Title: Proteome of mouse first-daughter CD8+ T cells that inherited little pre-mitotic mitochondria (MitoSnap-low) [1-209 of 7109]

Naive CD8+ T cells from mice carrying a tamoxifen-inducible SnapTag on the outer mitochondrial membrane were activated in culture on plates coated with anti-CD3, anti-CD28 and ICAM-1, with 4-hydroxytamoxifen to switch on the tag. About 16 hours after activation, before the first division, existing mitochondria were labelled with a fluorescent Snap substrate, so that mitochondria made later stay unlabelled. After one more day, daughter cells carrying little of this old-mitochondria label were sorted by flow cytometry; these mice kept one working copy of the autophagy gene Atg16l1, so autophagy was intact.

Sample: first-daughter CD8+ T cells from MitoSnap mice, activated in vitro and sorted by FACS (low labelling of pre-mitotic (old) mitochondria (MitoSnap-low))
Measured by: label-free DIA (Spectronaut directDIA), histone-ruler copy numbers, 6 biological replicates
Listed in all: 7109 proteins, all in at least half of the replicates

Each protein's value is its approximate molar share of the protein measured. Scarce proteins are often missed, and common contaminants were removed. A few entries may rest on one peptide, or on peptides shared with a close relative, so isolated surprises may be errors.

gene name,protein,abundance (ppm)
H4c1,Histone H4,94000
Hist2h2aa1,Histone H2A type 2-A,55000
H2bc7,Histone H2B type 1-F/J/L,53000
Actg1,"Actin, cytoplasmic 2",37000
H3c1,Histone H3.1,19000
Ppia,Peptidyl-prolyl cis-trans isomerase A,14000
H1-3,Histone H1.3,13000
Gapdh,Glyceraldehyde-3-phosphate dehydrogenase,13000
Rps27a,Ubiquitin-ribosomal protein eS31 fusion protein,13000
Eef1a1,Elongation factor 1-alpha 1,11000
Pfn1,Profilin-1,11000
Cfl1,Cofilin-1,7000
Npm1,Nucleophosmin,6900
Eno1,Alpha-enolase,6600
Hsp90ab1,Heat shock protein HSP 90-beta,6400
Rplp2,Large ribosomal subunit protein P2,6000
Ptma,Prothymosin alpha,5800
Ldha,L-lactate dehydrogenase A chain,5600
Hspa8,Heat shock cognate 71 kDa protein,5500
Hspe1,"10 kDa heat shock protein, mitochondrial",5300
Rps3,Small ribosomal subunit protein uS3,5100
Eif5a,Eukaryotic translation initiation factor 5A-1,5000
Nme2,Nucleoside diphosphate kinase B,4900
Tuba1a,Tubulin alpha-1A chain,4800
Tubb4b,Tubulin beta-4B chain,4800
Pkm,Pyruvate kinase PKM,4400
H1-5,Histone H1.5,4400
Rps18,Small ribosomal subunit protein uS13,4300
Q9D937,Uncharacterized protein C11orf98 homolog,4300
Mif,Macrophage migration inhibitory factor,4200
Ncl,Nucleolin,4100
Gzmb,"Granzyme B(G,H)",3800
Pgk1,Phosphoglycerate kinase 1,3600
Rps7,Small ribosomal subunit protein eS7,3500
Rps13,Small ribosomal subunit protein uS15,3500
Rps16,Small ribosomal subunit protein uS9,3400
Aldoa,Fructose-bisphosphate aldolase A,3400
Rps4x,Small ribosomal subunit protein eS4,3300
Eef2,Elongation factor 2,3200
Rps25,Small ribosomal subunit protein eS25,3200
Rack1,Small ribosomal subunit protein RACK1,3100
Eif4a1,Eukaryotic initiation factor 4A-I,3100
Ran,GTP-binding nuclear protein Ran,3100
Rps19,Small ribosomal subunit protein eS19,3000
Lcp1,Plastin-2,2900
Rbmx,"RNA-binding motif protein, X chromosome",2800
Hnrnpa2b1,Heterogeneous nuclear ribonucleoproteins A2/B1,2800
Rps28,Small ribosomal subunit protein eS28,2800
Rpsa,Small ribosomal subunit protein uS2,2800
Rpl6,Large ribosomal subunit protein eL6,2600
Rps9,Small ribosomal subunit protein uS4,2600
Rps2,Small ribosomal subunit protein uS5,2600
Rpl27,Large ribosomal subunit protein eL27,2600
Rps15a,Small ribosomal subunit protein uS8,2600
Rps14,Small ribosomal subunit protein uS11,2500
Slc25a5,ADP/ATP translocase 2,2500
Rps3a,Small ribosomal subunit protein eS1,2500
Rpl26,Large ribosomal subunit protein uL24,2500
H1-4,Histone H1.4,2400
Tpi1,Triosephosphate isomerase,2400
Hspd1,"60 kDa heat shock protein, mitochondrial",2300
Rpl35a,Large ribosomal subunit protein eL33,2300
Rps8,Small ribosomal subunit protein eS8,2300
Rpl13,Large ribosomal subunit protein eL13,2300
Rpl7a,Large ribosomal subunit protein eL8,2200
Rps10,Small ribosomal subunit protein eS10,2200
Prdx1,Peroxiredoxin-1,2200
Rpl30,Large ribosomal subunit protein eL30,2200
Rps23,Small ribosomal subunit protein uS12,2200
Rpl23a,Large ribosomal subunit protein uL23,2200
Rpl7,Large ribosomal subunit protein uL30,2100
Rps11,Small ribosomal subunit protein uS17,2100
Pgam1,Phosphoglycerate mutase 1,2100
Rpl23,Large ribosomal subunit protein uL14,2100
H1-2,Histone H1.2,2100
Rps21,Small ribosomal subunit protein eS21,2100
Eno3,Beta-enolase,2000
Rpl35,Large ribosomal subunit protein uL29,2000
Arhgdia,Rho GDP-dissociation inhibitor 1,2000
Rpl31,Large ribosomal subunit protein eL31,2000
Pcna,Proliferating cell nuclear antigen,1900
Rpl27a,Large ribosomal subunit protein uL15,1900
Rpl22,Large ribosomal subunit protein eL22,1900
Rpl12,Large ribosomal subunit protein uL11,1900
Rplp0,Large ribosomal subunit protein uL10,1900
Rpl3,Large ribosomal subunit protein uL3,1800
Hnrnpk,Heterogeneous nuclear ribonucleoprotein K,1800
Rpl8,Large ribosomal subunit protein uL2,1800
Ywhaz,14-3-3 protein zeta/delta,1800
Tagln2,Transgelin-2,1800
Atp5f1b,"ATP synthase F(1) complex catalytic subunit beta, mitochondrial",1800
Txn,Thioredoxin,1800
Rpl11,Large ribosomal subunit protein uL5,1800
Hnrnpa3,Heterogeneous nuclear ribonucleoprotein A3,1800
Rps17,Small ribosomal subunit protein eS17,1800
Rps12,Small ribosomal subunit protein eS12,1700
Rpl17,Large ribosomal subunit protein uL22,1700
Ywhag,14-3-3 protein gamma,1700
Rpl4,Large ribosomal subunit protein uL4,1700
Fau,Ubiquitin-like FUBI-ribosomal protein eS30 fusion protein,1700
Hnrnpa1,Heterogeneous nuclear ribonucleoprotein A1,1700
Eef1g,Elongation factor 1-gamma,1700
Rpl10a,Large ribosomal subunit protein uL1,1700
Calm1/Calm2/Calm3,Calmodulin-1,1600
Coro1a,Coronin-1A,1600
Rpl9,Large ribosomal subunit protein uL6,1600
Rpl28,Large ribosomal subunit protein eL28,1500
Rpl13a,Large ribosomal subunit protein uL13,1500
Arhgdib,Rho GDP-dissociation inhibitor 2,1500
Nme1,Nucleoside diphosphate kinase A,1500
Mdh2,"Malate dehydrogenase, mitochondrial",1500
Rpl18,Large ribosomal subunit protein eL18,1500
Hsp90aa1,Heat shock protein HSP 90-alpha,1500
Rps6,Small ribosomal subunit protein eS6,1500
Rpl14,Large ribosomal subunit protein eL14,1500
Srsf3,Serine/arginine-rich splicing factor 3,1400
Rpl34,Large ribosomal subunit protein eL34,1400
Rpl10,Large ribosomal subunit protein uL16,1400
Tmsb10,Thymosin beta-10,1400
Rps20,Small ribosomal subunit protein uS10,1400
Psme1,Proteasome activator complex subunit 1,1400
Rpl38,Large ribosomal subunit protein eL38,1400
H1-1,Histone H1.1,1400
Rpl15,Large ribosomal subunit protein eL15,1300
Atp5f1a,"ATP synthase F(1) complex subunit alpha, mitochondrial",1300
Pdia3,Protein disulfide-isomerase A3,1300
Pa2g4,Proliferation-associated protein 2G4,1300
Hmgb2,High mobility group protein B2,1300
Rplp1,Large ribosomal subunit protein P1,1300
Hmgb1,High mobility group protein B1,1300
Snrpd2,Small nuclear ribonucleoprotein Sm D2,1300
Rps5,Small ribosomal subunit protein uS7,1200
Ywhae,14-3-3 protein epsilon,1200
Tmsb4x,Thymosin beta-4,1200
Cct3,T-complex protein 1 subunit gamma,1200
Actb,"Actin, cytoplasmic 1",1200
Hspa1b,Heat shock 70 kDa protein 1B,1200
Rps26,Small ribosomal subunit protein eS26,1200
Ybx1,Y-box-binding protein 1,1200
Sub1,Activated RNA polymerase II transcriptional coactivator p15,1200
Tkt,Transketolase,1200
Hspa5,Endoplasmic reticulum chaperone BiP,1200
Tubb5,Tubulin beta-5 chain,1200
Cct2,T-complex protein 1 subunit beta,1200
Rpl24,Large ribosomal subunit protein eL24,1200
Cct8,T-complex protein 1 subunit theta,1200
Vim,Vimentin,1100
Cct4,T-complex protein 1 subunit delta,1100
Rpl5,Large ribosomal subunit protein uL18,1100
Psme2,Proteasome activator complex subunit 2,1100
Myl6,Myosin light polypeptide 6,1100
Rpl19,Large ribosomal subunit protein eL19,1100
Hnrnpu,Heterogeneous nuclear ribonucleoprotein U,1100
Snrpd3,Small nuclear ribonucleoprotein Sm D3,1100
Rpl18a,Large ribosomal subunit protein eL20,1100
Fbl,rRNA 2'-O-methyltransferase fibrillarin,1100
Serbp1,SERPINE1 mRNA-binding protein 1,1100
Rpl32,Large ribosomal subunit protein eL32,1100
Cotl1,Coactosin-like protein,1100
Hnrnpab,Heterogeneous nuclear ribonucleoprotein A/B,1100
Calr,Calreticulin,1100
Tcp1,T-complex protein 1 subunit alpha,1100
Lgals1,Galectin-1,1100
Phb2,Prohibitin-2,1100
Eef1d,Elongation factor 1-delta,1000
Pabpc1,Polyadenylate-binding protein 1,1000
Set,Protein SET,990
Rpl21,Large ribosomal subunit protein eL21,990
Trap1,"Heat shock protein 75 kDa, mitochondrial",970
Rps24,Small ribosomal subunit protein eS24,970
Eef1b,Elongation factor 1-beta,970
Tpt1,Translationally-controlled tumor protein,950
Sod1,Superoxide dismutase [Cu-Zn],940
Btf3,Transcription factor BTF3,940
Tubb2a,Tubulin beta-2A chain,930
Srsf1,Serine/arginine-rich splicing factor 1,910
Coa7,Cytochrome c oxidase assembly factor 7,900
H2az1/H2az2,Histone H2A.Z,900
Pcbp2,Poly(rC)-binding protein 2,890
Hnrnpc,Heterogeneous nuclear ribonucleoproteins C1/C2,880
Tuba4a,Tubulin alpha-4A chain,880
Tpm3,Tropomyosin alpha-3 chain,860
Snu13,NHP2-like protein 1,850
Arf1,ADP-ribosylation factor 1,840
Pcbp1,Poly(rC)-binding protein 1,840
Cct5,T-complex protein 1 subunit epsilon,830
Rpl29,Large ribosomal subunit protein eL29,830
Hspa9,"Stress-70 protein, mitochondrial",820
Ddx21,Nucleolar RNA helicase 2,820
Ranbp1,Ran-specific GTPase-activating protein,810
H2ax,Histone H2AX,800
Cct7,T-complex protein 1 subunit eta,800
Rps15,Small ribosomal subunit protein uS19,790
Cct6a,T-complex protein 1 subunit zeta,790
Thy1,Thy-1 membrane glycoprotein,790
Vcp,Transitional endoplasmic reticulum ATPase,780
Stip1,Stress-induced-phosphoprotein 1,780
Ddx39a,ATP-dependent RNA helicase DDX39A,770
Psma1,Proteasome subunit alpha type-1,770
Ptbp1,Polypyrimidine tract-binding protein 1,760
Hnrnpm,Heterogeneous nuclear ribonucleoprotein M,760
Rps27l,Small ribosomal subunit protein eS27-like,760
Ube2l3,Ubiquitin-conjugating enzyme E2 L3,750
Ppa1,Inorganic pyrophosphatase,750
Hint1,Adenosine 5'-monophosphoramidase HINT1,750
Psma5,Proteasome subunit alpha type-5,730
Snrpb,Small nuclear ribonucleoprotein-associated protein B,730
Anp32b,Acidic leucine-rich nuclear phosphoprotein 32 family member B,720
Psma7,Proteasome subunit alpha type-7,720

Histones, ribosomal proteins and glycolytic enzymes such as Gapdh, Eno1, Ldha, Pkm, Pgk1 and Aldoa lead the list, as expected for rapidly dividing, glycolytic activated T cells. Granzyme B and the leukocyte actin-bundling protein plastin-2 rank high, in line with an early effector program after T cell receptor stimulation.